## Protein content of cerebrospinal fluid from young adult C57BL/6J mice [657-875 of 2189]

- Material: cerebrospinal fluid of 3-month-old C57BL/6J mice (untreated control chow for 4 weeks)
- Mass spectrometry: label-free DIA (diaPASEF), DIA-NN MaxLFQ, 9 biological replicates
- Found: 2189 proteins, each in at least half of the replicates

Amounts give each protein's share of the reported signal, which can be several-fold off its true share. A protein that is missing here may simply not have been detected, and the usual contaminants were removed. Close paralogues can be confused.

- Txndc17 (Thioredoxin domain-containing protein 17) | 130 ppm
- Igsf1 (Immunoglobulin superfamily member 1) | 130 ppm
- Vcp (Transitional endoplasmic reticulum ATPase) | 130 ppm
- Ctsc (Dipeptidyl peptidase 1) | 130 ppm
- Tafa5 (Chemokine-like protein TAFA-5) | 130 ppm
- Blmh (Bleomycin hydrolase) | 130 ppm
- Atp1a3 (Sodium/potassium-transporting ATPase subunit alpha-3) | 130 ppm
- Cachd1 (VWFA and cache domain-containing protein 1) | 130 ppm
- Anxa5 (Annexin A5) | 130 ppm
- Cdh8 (Cadherin-8) | 130 ppm
- Kiaa0319 (Dyslexia-associated protein KIAA0319 homolog) | 130 ppm
- Manf (Mesencephalic astrocyte-derived neurotrophic factor) | 130 ppm
- Gpd1 (Glycerol-3-phosphate dehydrogenase [NAD(+)], cytoplasmic) | 130 ppm
- Ptprd (Receptor-type tyrosine-protein phosphatase delta) | 130 ppm
- Serpina7 (Thyroxine-binding globulin) | 130 ppm
- Wdr1 (WD repeat-containing protein 1) | 130 ppm
- Cnbp (CCHC-type zinc finger nucleic acid binding protein) | 130 ppm
- Tppp3 (Tubulin polymerization-promoting protein family member 3) | 130 ppm
- Hnrnpa1 (Heterogeneous nuclear ribonucleoprotein A1) | 120 ppm
- Selenom (Selenoprotein M) | 120 ppm
- Igkv12-44 (Immunoglobulin kappa variable 12-44) | 120 ppm
- Acyp2 (Acylphosphatase-2) | 120 ppm
- Dynll2 (Dynein light chain 2, cytoplasmic) | 120 ppm
- AI182371 (Expressed sequence AI182371) | 120 ppm
- Sptan1 (Spectrin alpha chain, non-erythrocytic 1) | 120 ppm
- Khsrp (Far upstream element-binding protein 2) | 120 ppm
- Kcne5 (Potassium voltage-gated channel subfamily E regulatory beta subunit 5) | 120 ppm, found in 8 of 9
- Pcdhgc5 (Pcdhgc5 protein) | 120 ppm
- Lgi1 (Leucine-rich glioma-inactivated protein 1) | 120 ppm
- Rida (2-iminobutanoate/2-iminopropanoate deaminase) | 120 ppm
- Nptx2 (Neuronal pentraxin-2) | 120 ppm
- Galnt13 (Polypeptide N-acetylgalactosaminyltransferase 13) | 120 ppm
- Gdi2 (Rab GDP dissociation inhibitor beta) | 120 ppm
- Man2a2 (Alpha-mannosidase 2x) | 120 ppm
- Ntng1 (Netrin-G1) | 120 ppm
- Acan (Aggrecan core protein) | 120 ppm
- Tuba8 (Tubulin alpha-8 chain) | 120 ppm
- Akr1a1 (Aldo-keto reductase family 1 member A1) | 120 ppm
- Idh1 (Isocitrate dehydrogenase [NADP] cytoplasmic) | 120 ppm
- St6galnac1 (Alpha-N-acetylgalactosaminide alpha-2,6-sialyltransferase 1) | 120 ppm, found in 8 of 9
- C1rl (Complement C1r subcomponent-like protein) | 120 ppm
- Pgd (6-phosphogluconate dehydrogenase, decarboxylating) | 120 ppm
- Col6a1 (Collagen alpha-1(VI) chain) | 120 ppm
- H1-1 (Histone H1.1) | 120 ppm
- H2-Q10 (H-2 class I histocompatibility antigen, Q10 alpha chain) | 120 ppm
- Spon2 (Spondin-2) | 120 ppm
- Lag3 (Lymphocyte activation gene 3 protein) | 120 ppm
- Thbs4 (Thrombospondin-4) | 120 ppm
- Mrc2 (C-type mannose receptor 2) | 110 ppm
- Mdh2 (Malate dehydrogenase, mitochondrial) | 110 ppm
- Ranbp1 (Ran-specific GTPase-activating protein) | 110 ppm
- Apon (Apolipoprotein N) | 110 ppm
- Sorcs1 (VPS10 domain-containing receptor SorCS1) | 110 ppm
- Nlgn3 (Neuroligin-3) | 110 ppm
- Relt (Tumor necrosis factor receptor superfamily member 19L) | 110 ppm
- Fjx1 (Four-jointed box protein 1) | 110 ppm
- Naxe (NAD(P)H-hydrate epimerase) | 110 ppm
- Fbln2 (Fibulin-2) | 110 ppm
- Adam10 (Disintegrin and metalloproteinase domain-containing protein 10) | 110 ppm
- Cartpt (Cocaine- and amphetamine-regulated transcript protein) | 110 ppm
- Taldo1 (Transaldolase) | 110 ppm
- Igkv12-41 (Immunoglobulin kappa chain variable 12-41) | 110 ppm
- Fhl1 (Four and a half LIM domains protein 1) | 110 ppm
- Bdnf (Neurotrophic factor BDNF precursor form) | 110 ppm
- Tgfb2 (Transforming growth factor beta-2 proprotein) | 110 ppm
- Prdx5 (Peroxiredoxin-5, mitochondrial) | 110 ppm
- Cpn1 (Carboxypeptidase N catalytic chain) | 110 ppm
- Lama4 (Laminin subunit alpha-4) | 110 ppm
- Cd248 (Endosialin) | 110 ppm
- Calb1 (Calbindin) | 110 ppm
- Slc39a6 (Zinc transporter ZIP6) | 110 ppm
- Ube2d2 (Ubiquitin-conjugating enzyme E2 D2) | 110 ppm
- Fgfr3 (Fibroblast growth factor receptor 3) | 110 ppm
- Adh5 (Alcohol dehydrogenase class-3) | 110 ppm
- Tkt (Transketolase) | 110 ppm
- Igkv6-15 (Immunoglobulin kappa variable 6-15) | 110 ppm
- Cnr1 (Cannabinoid receptor 1) | 110 ppm
- Serpinb1a (Leukocyte elastase inhibitor A) | 110 ppm
- Dld (Dihydrolipoyl dehydrogenase, mitochondrial) | 110 ppm
- Crp (C-reactive protein) | 110 ppm
- Cfl2 (Cofilin-2) | 110 ppm
- Il6st (Interleukin-6 receptor subunit beta) | 110 ppm
- Ube2v1 (Ubiquitin-conjugating enzyme E2 variant 1) | 110 ppm
- Cd99l2 (CD99 antigen-like protein 2) | 110 ppm
- Glrx (Glutaredoxin-1) | 110 ppm
- C1ra (Complement C1r-A subcomponent) | 110 ppm
- Efcab14 (EF-hand calcium-binding domain-containing protein 14) | 110 ppm
- Prkcsh (Glucosidase 2 subunit beta) | 110 ppm
- St8sia5 (Alpha-2,8-sialyltransferase 8E) | 110 ppm
- Lama2 (Laminin subunit alpha-2) | 110 ppm
- Cdc42 (Cell division control protein 42 homolog) | 100 ppm
- Eif4a2 (Eukaryotic initiation factor 4A-II) | 100 ppm
- Creg1 (Protein CREG1) | 100 ppm
- Wfikkn2 (WAP, Kazal, immunoglobulin, Kunitz and NTR domain-containing protein 2) | 100 ppm
- Tpt1 (Translationally-controlled tumor protein) | 100 ppm
- Impa1 (Inositol monophosphatase 1) | 100 ppm
- Fbxo2 (F-box only protein 2) | 100 ppm
- Nenf (Neudesin) | 100 ppm
- Nedd8 (Ubiquitin-like protein NEDD8) | 100 ppm
- Vasn (Vasorin) | 100 ppm
- Rac1 (Ras-related C3 botulinum toxin substrate 1) | 100 ppm
- Ptprs (Receptor-type tyrosine-protein phosphatase S) | 100 ppm
- Kct2 (Keratinocyte-associated transmembrane protein 2) | 100 ppm
- Cpd (Carboxypeptidase D) | 100 ppm
- B3GNT2 (N-acetyllactosaminide beta-1,3-N-acetylglucosaminyltransferase 2) | 100 ppm
- Cbln2 (Cerebellin-2) | 100 ppm
- Cdh1 (Cadherin-1) | 100 ppm
- Rab15 (Ras-related protein Rab-15) | 100 ppm, found in 5 of 9
- Igkv5-48 (Immunoglobulin kappa variable 5-48) | 100 ppm
- Hyal1 (Hyaluronidase-1) | 100 ppm
- H1-5 (Histone H1.5) | 100 ppm
- Gnptg (N-acetylglucosamine-1-phosphotransferase subunit gamma) | 100 ppm
- Rpl19 (Large ribosomal subunit protein eL19) | 100 ppm, found in 5 of 9
- Prss23 (Serine protease 23) | 100 ppm, found in 8 of 9
- Arf2 (ADP-ribosylation factor 2) | 100 ppm
- Adgrl3 (Adhesion G protein-coupled receptor L3) | 100 ppm
- Hmgb1 (High mobility group protein B1) | 99 ppm
- Chst8 (Carbohydrate sulfotransferase 8) | 99 ppm
- C1s1 (Complement C1s-1 subcomponent) | 99 ppm
- Esd (S-formylglutathione hydrolase) | 99 ppm
- Acp1 (Low molecular weight phosphotyrosine protein phosphatase) | 99 ppm
- Kiaa0319l (Dyslexia-associated protein KIAA0319-like protein) | 98 ppm
- Heph (Hephaestin) | 98 ppm
- Ddb1 (DNA damage-binding protein 1) | 98 ppm
- Sema6a (Semaphorin-6A) | 98 ppm
- Sgce (Epsilon-sarcoglycan) | 98 ppm
- Pcdh8 (Protocadherin-8) | 98 ppm
- Notch2 (Neurogenic locus notch homolog protein 2) | 97 ppm
- Lcp1 (Plastin-2) | 97 ppm
- Abhd14a (Protein ABHD14A) | 97 ppm
- Blvrb (Flavin reductase (NADPH)) | 97 ppm
- Adprh (ADP-ribosylhydrolase ARH1) | 97 ppm
- Rab7a (Ras-related protein Rab-7a) | 96 ppm
- Pdgfra (Platelet-derived growth factor receptor alpha) | 96 ppm
- Cuta (Protein CutA) | 96 ppm
- Plec (Plectin) | 96 ppm
- Erp44 (Endoplasmic reticulum resident protein 44) | 96 ppm
- Iglc1 (Immunoglobulin lambda constant 1) | 95 ppm
- Pea15 (Astrocytic phosphoprotein PEA-15) | 95 ppm
- Sdc4 (Syndecan-4) | 95 ppm
- Ldlr (Low-density lipoprotein receptor) | 95 ppm
- Marcks (Myristoylated alanine-rich C-kinase substrate) | 94 ppm
- Tagln2 (Transgelin-2) | 94 ppm
- Il18bp (Interleukin-18-binding protein) | 94 ppm
- Nectin1 (Nectin-1) | 94 ppm
- Obp1a (Odorant-binding protein 1a) | 93 ppm
- Pcyox1 (Prenylcysteine oxidase 1) | 93 ppm
- S100a11 (Protein S100-A11) | 93 ppm
- Sfpq (Splicing factor, proline- and glutamine-rich) | 93 ppm
- Camk2b (Calcium/calmodulin-dependent protein kinase type II subunit beta) | 92 ppm
- Rnh1 (Ribonuclease inhibitor) | 92 ppm
- Ptges3 (Prostaglandin E synthase 3) | 92 ppm
- Calcb (Calcitonin gene-related peptide 2) | 92 ppm
- Obp1b (Odorant-binding protein 1b) | 92 ppm
- Dpysl2 (Dihydropyrimidinase-related protein 2) | 91 ppm
- Fkbp2 (Peptidyl-prolyl cis-trans isomerase FKBP2) | 91 ppm
- Ptprk (Receptor-type tyrosine-protein phosphatase kappa) | 91 ppm
- Igsf8 (Immunoglobulin superfamily member 8) | 91 ppm
- Msn (Moesin) | 90 ppm
- Sema3e (Semaphorin-3E) | 90 ppm
- Clic1 (Chloride intracellular channel protein 1) | 90 ppm
- Scgb1a1 (Uteroglobin) | 90 ppm
- Adamts2 (A disintegrin and metalloproteinase with thrombospondin motifs 2) | 90 ppm
- Spring1 (SREBP regulating gene protein) | 90 ppm
- Rhoa (Transforming protein RhoA) | 90 ppm
- Fabp7 (Fatty acid-binding protein, brain) | 89 ppm
- Cntn6 (Contactin-6) | 89 ppm
- Man1a2 (Mannosyl-oligosaccharide 1,2-alpha-mannosidase IB) | 89 ppm
- Asah2 (Neutral ceramidase) | 89 ppm
- Adgrl1 (Adhesion G protein-coupled receptor L1) | 89 ppm
- Galns (N-acetylgalactosamine-6-sulfatase) | 89 ppm
- Lypd1 (Ly6/PLAUR domain-containing protein 1) | 88 ppm
- Psma5 (Proteasome subunit alpha type-5) | 88 ppm
- Sod2 (Superoxide dismutase [Mn], mitochondrial) | 88 ppm
- Lama1 (Laminin subunit alpha-1) | 88 ppm
- Tafa2 (Chemokine-like protein TAFA-2) | 88 ppm
- Ppic (Peptidyl-prolyl cis-trans isomerase C) | 88 ppm
- Rad23b (UV excision repair protein RAD23 homolog B) | 88 ppm
- Hp (Haptoglobin) | 87 ppm
- Cs (Citrate synthase, mitochondrial) | 87 ppm
- Sh3bgrl (Adapter Sh3bgrl) | 87 ppm
- Grp (Gastrin-releasing peptide) | 87 ppm
- Mgat5 (Alpha-1,6-mannosylglycoprotein 6-beta-N-acetylglucosaminyltransferase A) | 87 ppm
- Pcdhgc3 (Protocadherin gamma C3) | 87 ppm
- Cdh9 (Cadherin-9) | 86 ppm
- Cndp2 (Cytosolic non-specific dipeptidase) | 86 ppm
- Slitrk4 (SLIT and NTRK-like protein 4) | 86 ppm
- Tbca (Tubulin-specific chaperone A) | 86 ppm
- Plxdc1 (Plexin domain-containing protein 1) | 85 ppm
- Serbp1 (SERPINE1 mRNA-binding protein 1) | 85 ppm
- Dsp (Desmoplakin) | 85 ppm
- Grhpr (Glyoxylate reductase/hydroxypyruvate reductase) | 84 ppm
- Podxl2 (Podocalyxin-like protein 2) | 84 ppm
- Hspb1 (Heat shock protein beta-1) | 84 ppm
- Rcn2 (Reticulocalbin-2) | 84 ppm
- Htra1 (Serine protease HTRA1) | 83 ppm
- Hnrnpk (Heterogeneous nuclear ribonucleoprotein K) | 83 ppm
- Banf1 (Barrier-to-autointegration factor) | 83 ppm
- Lman1 (Protein ERGIC-53) | 83 ppm
- Igfals (Insulin-like growth factor-binding protein complex acid labile subunit) | 83 ppm
- Vcl (Vinculin) | 83 ppm
- Postn (Periostin) | 82 ppm
- Olfml2a (Olfactomedin-like protein 2A) | 82 ppm
- Sorcs3 (VPS10 domain-containing receptor SorCS3) | 82 ppm
- Srgn (Serglycin) | 82 ppm
- Asah1 (Acid ceramidase) | 82 ppm
- Ephb6 (Ephrin type-B receptor 6) | 82 ppm
- Nlgn1 (Neuroligin-1) | 82 ppm
- Camk2a (Calcium/calmodulin-dependent protein kinase type II subunit alpha) | 81 ppm
- Acvr1b (Activin receptor type-1B) | 81 ppm
- Npepps (Puromycin-sensitive aminopeptidase) | 81 ppm
- Hapln4 (Hyaluronan and proteoglycan link protein 4) | 81 ppm
- Gmfb (Glia maturation factor beta) | 81 ppm
- Pcdh7 (Protocadherin 7) | 81 ppm
- Cytl1 (Cytokine-like 1) | 80 ppm
- Tgfbr2 (TGF-beta receptor type-2) | 80 ppm
- Pla2g15 (Lysosomal phospholipase A and acyltransferase) | 80 ppm
- Itgbl1 (Integrin beta-like protein 1) | 80 ppm
- Adam22 (Disintegrin and metalloproteinase domain-containing protein 22) | 80 ppm